## Oryza sativa Os03g0306900 (Os03g0306900 protein)

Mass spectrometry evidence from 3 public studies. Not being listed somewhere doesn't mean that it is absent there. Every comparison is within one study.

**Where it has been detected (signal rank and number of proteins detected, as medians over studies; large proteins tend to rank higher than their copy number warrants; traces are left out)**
  seedling — no. 2400 of 4200 (1 study)
  seed — no. 3400 of 6000 (1 study)
  leaf — no. 4800 of 7700 (2 studies, 4100 to 5500)

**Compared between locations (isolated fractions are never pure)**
  seed vs leaf, in Oryza sativa: 1.8× higher (n=3)